## Homo sapiens SLC25A12 Electrogenic aspartate/glutamate antiporter SLC25A12, mitochondrial [O75746] (entries 1 to 241 of 967)

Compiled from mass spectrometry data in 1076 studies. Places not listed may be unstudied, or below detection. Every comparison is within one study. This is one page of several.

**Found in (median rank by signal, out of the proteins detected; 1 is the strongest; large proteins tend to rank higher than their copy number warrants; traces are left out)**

  CuFi-5 cells  no. 43 of 3700 (1 study)
  occipital artery  no. 83 of 4200 (1 study)
  right ventricle myocardium  no. 89 of 2600 (1 study)
  premotor cortex  no. 110 of 3700 (1 study)
  Purkinje cells  no. 110 of 3400 (1 study)
  temporal artery  no. 130 of 4200 (1 study)
  intracellular in epithelial cells (Pseudomonas aeruginosa with Homo sapiens)  no. 130 of 4200 (1 study)
  entorhinal cortex  no. 160 of 4800 (1 study)
  interventricular septum  no. 190 of 5400 (1 study)
  type 2 skeletal muscle fibers  no. 110 of 1900 (1 study)
  prefrontal cortex  no. 190 of 5000 (2 studies, 140 to 240)
  temporal cortex  no. 190 of 4800 (2 studies, 170 to 200)
  left ventricle  no. 200 of 5000 (5 studies, 120 to 420)
  left ventricle myocardium  no. 150 of 2700 (2 studies, 81 to 210)
  myospheres  no. 140 of 2500 (1 study)
  right atrium  no. 210 of 5200 (2 studies, 200 to 210)
  craniopharyngioma  no. 170 of 3600 (1 study)
  CA1 region of hippocampus  no. 210 of 5300 (1 study)
  type 1 skeletal muscle fibers  no. 130 of 1900 (1 study)
  left atrium  no. 220 of 5300 (1 study)
  perirhinal cortex  no. 230 of 4900 (1 study)
  heart left ventricle  no. 210 of 3100 (5 studies, 91 to 340)
  skeletal muscle fibers  no. 190 of 2200 (7 studies, 92 to 330)
  iPSC-derived cardioids  no. 280 of 4600 (1 study)
  left atrial appendage  no. 200 of 2200 (1 study)
  muscle-tendon tissue  no. 230 of 3000 (1 study)
  myocardium  no. 230 of 2800 (1 study)
  iris  no. 230 of 2800 (1 study)
  heart  no. 210 of 2400 (6 studies, 170 to 810)
  cerebral cortex  no. 330 of 5500 (5 studies, 240 to 440)
  parietal cortex  no. 270 of 3700 (1 study)
  occipital cortex  no. 280 of 3800 (1 study)
  dentate gyrus  no. 320 of 4900 (1 study)
  substantia nigra  no. 260 of 3200 (4 studies, 95 to 400)
  motor cortex  no. 260 of 3000 (1 study)
  right atrial appendage  no. 300 of 3900 (1 study)
  skeletal muscle  no. 220 of 2100 (17 studies, middle half 140 to 300)
  BE(2)-C cells  no. 430 of 7400 (1 study)
  iPSC-derived cardiomyocytes  no. 390 of 6000 (7 studies, 230 to 1800)
  cerebellum  no. 310 of 3700 (4 studies, 280 to 350)
  soleus muscle  no. 350 of 4700 (2 studies, 180 to 520)
  proximal tubular epithelial cells  no. 430 of 6400 (1 study)
  oocytes  no. 240 of 1900 (1 study)
  pheochromocytoma cells  no. 340 of 3600 (1 study)
  skin tumor  no. 460 of 6500 (1 study)
  nasal mucosa  no. 370 of 4000 (1 study)
  paraganglioma  no. 360 of 3500 (1 study)
  hippocampus  no. 400 of 4100 (4 studies, 190 to 510)
  brain  no. 450 of 4500 (4 studies, 300 to 490)
  retina  no. 430 of 4100 (2 studies, 410 to 450)
  bile duct  no. 480 of 4600 (1 study)
  KM12C cells  no. 620 of 6800 (1 study)
  CHLA-266 cells  no. 390 of 2700 (1 study)
  HBLAK cells  no. 380 of 2400 (1 study)
  temporal lobe  no. 470 of 3800 (1 study)
  DKFZ-BT66 cells  no. 580 of 5700 (1 study)
  cerebellar cortex  no. 300 of 1500 (1 study)
  DKFZ-BT40 cells  no. 590 of 5600 (1 study)
  cardiac organoids  no. 590 of 5200 (2 studies, 380 to 790)
  stem cell-derived cardiomyocyte aggregates  no. 510 of 4000 (1 study)
  mitral valve  no. 460 of 3000 (1 study)
  adrenal gland  no. 670 of 6300 (3 studies, 600 to 740)
  TT cells  no. 770 of 8100 (1 study)
  pancreatic β-like cell spheroids  no. 420 of 2400 (1 study)
  chronic lymphocytic leukemia cells  no. 540 of 3800 (3 studies, 320 to 850)
  LGG275 astrocytoma cells  no. 640 of 5300 (1 study)
  RH36 cells  no. 580 of 4300 (1 study)
  brain parenchyma  no. 210 of 570 (1 study)
  BT12 cells  no. 440 of 2400 (1 study)
  cardiac microtissue  no. 520 of 3300 (1 study)
  olfactory bulb  no. 510 of 3000 (2 studies, 320 to 700)
  pancreatic stroma  no. 690 of 5300 (1 study)
  brainstem  no. 600 of 4000 (1 study)
  Hs 578T cells  no. 720 of 5800 (1 study)
  cortical organoids  no. 680 of 4900 (4 studies, 320 to 970)
  frontal cortex  no. 620 of 3900 (4 studies, 350 to 3500)
  D283 Med cells  no. 1000 of 9600 (1 study)
  testis  no. 640 of 3900 (2 studies, 420 to 850)
  urothelial tumoroids  no. 640 of 3800 (1 study)
  CD4+CCR6+ T cells  no. 730 of 5000 (1 study)
  KM12L4a cells  no. 780 of 5600 (1 study)
  NALM-6 cells  no. 940 of 8100 (1 study)
  pericytes  no. 850 of 6500 (1 study)
  kidney tubules  no. 750 of 5000 (1 study)
  WM239A cells  no. 920 of 7200 (1 study)
  CD8+ CAR-T cells  no. 890 of 6400 (1 study)
  RT-112 cells  no. 560 of 2600 (1 study)
  cervical squamous cell carcinoma cells  no. 890 of 6300 (1 study)
  valve interstitial cells  no. 980 of 7600 (1 study)
  H460 cells  no. 920 of 6500 (1 study)
  adipocytes  no. 700 of 3700 (2 studies, 580 to 820)
  kidney tubulointerstitium  no. 950 of 6800 (1 study)
  anterior lens capsule  no. 860 of 5500 (1 study)
  hippocampal graft (Homo sapiens with Mus musculus)  no. 1000 of 7600 (1 study)
  KCNR cells  no. 1100 of 8700 (1 study)
  patient-derived tumoroids  no. 960 of 6600 (1 study)
  RC-K8 cells  no. 1000 of 7800 (1 study)
  kidney tubular epithelial cells  no. 1100 of 9200 (1 study)
  KM12SM cells  no. 980 of 6700 (1 study)
  NCI-H23 cells  no. 880 of 5400 (2 studies, 240 to 1500)
  cultured breast cell line  no. 1000 of 6900 (1 study)
  PSN1 cells  no. 1100 of 8900 (1 study)
  Mast97 cells  no. 1100 of 8700 (1 study)
  LNCaP AI cells  no. 1000 of 6700 (1 study)
  CD4+ T cells  no. 1100 of 7700 (3 studies, 700 to 1400)
  white matter  no. 630 of 2600 (5 studies, 130 to 880)
  urothelial tumor cells  no. 760 of 3700 (1 study)
  thyroid gland  no. 790 of 4000 (3 studies, 610 to 1400)
  midbrain organoids  no. 840 of 4400 (2 studies, 540 to 1100)
  SW620 cells  no. 1100 of 6800 (3 studies, 1000 to 3200)
  skin mast cells  no. 700 of 2900 (1 study)
  brain capillary  no. 260 of 390 (1 study)
  KM12 cells  no. 990 of 5500 (2 studies, 760 to 1200)
  MNT-1 cells  no. 1000 of 5800 (2 studies, 690 to 1400)
  U-87 MG cells  no. 1200 of 7400 (3 studies, 720 to 1700)
  MDA-MB-435 cells  no. 610 of 2000 (1 study)
  lymphoblastoid cells  no. 820 of 3600 (2 studies, 450 to 1200)
  bone marrow mesenchymal progenitor cells  no. 810 of 3500 (1 study)
  THP-1 macrophages (Homo sapiens with Vaccinia virus)  no. 1200 of 7200 (1 study)
  thoracic aorta  no. 1100 of 6800 (1 study)
  thyroid  no. 630 of 2100 (2 studies, 610 to 650)
  GSC456 glioblastoma stem cells  no. 1200 of 7000 (1 study)
  high-grade glioma  no. 820 of 3500 (2 studies, 760 to 880)
  patient-derived glioblastoma cells  no. 900 of 4100 (1 study)
  MAST109 cells  no. 1300 of 8700 (1 study)
  sensorimotor cortex  no. 810 of 3200 (1 study)
  Merkel cell carcinoma xenograft tumor (Homo sapiens with Mus musculus)  no. 1500 of 11000 (1 study)
  CD8+ T cell clones  no. 770 of 2800 (1 study)
  amygdala  no. 600 of 1700 (1 study)
  HMy2.C1R cells  no. 1300 of 7700 (1 study)
  skeletal muscle myotubes  no. 850 of 3400 (2 studies, 260 to 1400)
  germinal vesicle oocytes  no. 1100 of 6000 (1 study)
  retinal pigment epithelium  no. 1200 of 7100 (1 study)
  OV231 cells  no. 1200 of 7200 (1 study)
  medulloblastoma tumor  no. 1300 of 8300 (1 study)
  pericytes (Homo sapiens with Severe acute respiratory syndrome coronavirus 2)  no. 1200 of 6500 (1 study)
  iPSC-derived astrocytes  no. 1200 of 6800 (3 studies, 1100 to 2100)
  MKN45 cells  no. 730 of 2400 (1 study)
  adipose tissue mast cells  no. 810 of 3000 (1 study)
  pericytes (Homo sapiens with Human immunodeficiency virus 1 with Severe acute respiratory syndrome coronavirus 2)  no. 1200 of 6500 (1 study)
  PNT1A cells  no. 1100 of 5300 (1 study)
  glioblastoma  no. 860 of 3200 (7 studies, 720 to 1700)
  mammary xenograft tumor (Homo sapiens with Mus musculus)  no. 1400 of 8100 (1 study)
  KYSE-270 cells  no. 1400 of 8300 (1 study)
  OMM2.3 cells  no. 870 of 3300 (1 study)
  N/TERT-1 keratinocytes  no. 1300 of 6900 (1 study)
  articular chondrocytes  no. 1300 of 7200 (1 study)
  MCF7-TR cells  no. 860 of 3100 (1 study)
  RD cells  no. 1400 of 7700 (2 studies, 1200 to 1500)
  CD3+ T cells  no. 860 of 3100 (1 study)
  PC-3 cells  no. 1200 of 5800 (10 studies, middle half 840 to 2300)
  epidermis  no. 770 of 2400 (2 studies, 490 to 1000)
  SU.86.86 cells  no. 1400 of 7900 (1 study)
  synovial fibroblasts  no. 1200 of 6000 (1 study)
  2-cell embryo  no. 1200 of 6100 (1 study)
  medulloblastoma  no. 1400 of 7700 (2 studies, 1300 to 1500)
  kidney cortex  no. 1100 of 4600 (2 studies, 1000 to 1100)
  Ewing sarcoma xenograft tumors (Homo sapiens with Mus musculus)  no. 1200 of 5600 (1 study)
  PEO1 cells  no. 1300 of 6300 (1 study)
  prostate cancer cells  no. 1300 of 7100 (3 studies, 910 to 3300)
  iPSC-derived dopaminergic neurons  no. 1500 of 8800 (1 study)
  mobilized peripheral blood CD34+ cells  no. 1500 of 8300 (1 study)
  TEX cells  no. 1300 of 6800 (1 study)
  naive T cells  no. 1200 of 5400 (1 study)
  HFF cells infected with parasites (Toxoplasma gondii with Homo sapiens)  no. 1000 of 4000 (1 study)
  A549 cells (Homo sapiens with Simian adenovirus Y25 with Severe acute respiratory syndrome coronavirus 2)  no. 1300 of 6400 (1 study)
  HFFF2 cells (Homo sapiens with Human betaherpesvirus 5)  no. 1300 of 6800 (1 study)
  OVCAR-3 cells  no. 1500 of 8700 (2 studies, 1400 to 1600)
  cultured adipocytes  no. 1300 of 6000 (1 study)
  differentiated neurons  no. 930 of 3200 (1 study)
  cultured cancer cells  no. 1500 of 8300 (1 study)
  ReN-derived astrocytes  no. 800 of 2300 (1 study)
  skin organoid epidermis  no. 1400 of 7100 (1 study)
  VM-Cub-1 cells  no. 810 of 2400 (1 study)
  HFFF-TERT fibroblasts (Homo sapiens with Human betaherpesvirus 5)  no. 1400 of 7000 (2 studies, 1200 to 1600)
  iPSC-derived macrophages  no. 1200 of 5300 (3 studies, 1200 to 1500)
  cortical neurons  no. 780 of 2200 (1 study)
  OCI-Ly1 cells  no. 1500 of 7900 (1 study)
  conventional CD4+ T cells  no. 930 of 3000 (1 study)
  bladder cancer cell lines  no. 1200 of 4900 (1 study)
  memory T cells  no. 1300 of 5500 (1 study)
  appendix  no. 780 of 2000 (1 study)
  tumor pericytes  no. 1300 of 5600 (1 study)
  ME-1 cells  no. 1300 of 5800 (1 study)
  glioblastoma tumor  no. 980 of 3100 (1 study)
  QH cells  no. 1000 of 3500 (1 study)
  middle temporal gyrus  no. 1000 of 3200 (1 study)
  induced neurons  no. 1400 of 5900 (5 studies, 890 to 2200)
  honeycomb cyst airway  no. 1100 of 3500 (1 study)
  1321N1 cells  no. 1900 of 11000 (1 study)
  colon goblet cells  no. 1500 of 6800 (1 study)
  colorectal adenoma  no. 1300 of 5200 (2 studies, 1100 to 1500)
  breast  no. 1400 of 5900 (3 studies, 1400 to 2100)
  fibroblasts (Homo sapiens with Human betaherpesvirus 5)  no. 1500 of 6900 (1 study)
  MIA PaCa-2 cells  no. 1400 of 6100 (7 studies, 460 to 2200)
  ACH-3P cells  no. 920 of 2600 (1 study)
  regulatory T cells  no. 1000 of 3100 (1 study)
  pancreatic neuroendocrine neoplasm  no. 1500 of 7000 (1 study)
  HFFF2 cells  no. 1500 of 6700 (1 study)
  organotypic epidermis  no. 1500 of 6700 (1 study)
  Ramos cells  no. 1300 of 5400 (4 studies, 850 to 1900)
  iPSC-derived neural cells  no. 1700 of 8300 (1 study)
  ABC-1 cells  no. 1100 of 3300 (1 study)
  B cells  no. 1200 of 4400 (2 studies, 990 to 1500)
  leukemic stem/progenitor cells  no. 1600 of 7800 (1 study)
  microglia  no. 1600 of 7200 (1 study)
  BT40 cells  no. 1300 of 4600 (1 study)
  BJ fibroblasts  no. 930 of 2500 (1 study)
  COR-L24 cells  no. 1700 of 8500 (1 study)
  pancreatic cancer cells  no. 1500 of 6300 (3 studies, 240 to 3200)
  renal proximal tubular epithelial cells (Homo sapiens with BK polyomavirus)  no. 1600 of 7500 (1 study)
  pancreatic tumor  no. 1600 of 7600 (3 studies, 940 to 4000)
  renal proximal tubular epithelial cells  no. 1600 of 7500 (1 study)
  transplanted colon organoids  no. 1300 of 4700 (1 study)
  MEL202 R625G-DEG cells  no. 1700 of 7900 (1 study)
  iPSC-derived midbrain dopaminergic neurons  no. 1600 of 6800 (2 studies, 1300 to 1800)
  lung  no. 1300 of 4700 (5 studies, 1100 to 2200)
  astrocytes (Homo sapiens with Severe acute respiratory syndrome coronavirus 2)  no. 1400 of 5600 (1 study)
  nasal epithelium ALI culture (Homo sapiens with Severe acute respiratory syndrome coronavirus 2)  no. 1200 of 4300 (1 study)
  HSMM-C3 cells  no. 1200 of 4100 (1 study)
  peripheral blood AML blasts  no. 1400 of 5500 (1 study)
  peripheral blood mononuclear cells  no. 1500 of 5900 (5 studies, 260 to 1800)
  colon submucosa/wall  no. 1100 of 3000 (1 study)
  trophectoderm stem cells  no. 1100 of 3000 (1 study)
  esophagus  no. 1200 of 3800 (4 studies, 640 to 2000)
  MOLT-4 cells  no. 1500 of 5600 (2 studies, 1200 to 1700)
  astrocytes (Homo sapiens with Human immunodeficiency virus 1 with Severe acute respiratory syndrome coronavirus 2)  no. 1500 of 5600 (1 study)
  iPSC-derived endothelial cells  no. 1600 of 6700 (1 study)
  iPSC-derived neuronal cells  no. 1700 of 7600 (1 study)
  HLE-B3 cells  no. 1300 of 4600 (1 study)
  nasal epithelium ALI culture  no. 1300 of 4300 (1 study)
  ovarian tumor  no. 1700 of 7300 (3 studies, 1600 to 2600)
  MRC-5 cells (Homo sapiens with Simian adenovirus Y25 with Severe acute respiratory syndrome coronavirus 2)  no. 1500 of 5900 (1 study)
  U1 cells (Homo sapiens with Human immunodeficiency virus 1)  no. 1600 of 6400 (1 study)
  HAP1 cells  no. 1700 of 7100 (10 studies, middle half 1200 to 2100)
  LS1034 cells  no. 1700 of 7900 (1 study)
  breast tumor  no. 1300 of 4400 (6 studies, 600 to 2000)
  colon  no. 1300 of 4300 (7 studies, 850 to 2300)
  dorsolateral prefrontal cortex  no. 1100 of 2800 (1 study)
  fibroblasts (Homo sapiens with Murine respirovirus)  no. 1700 of 7300 (1 study)
  NCI-H929 cells  no. 1800 of 8500 (1 study)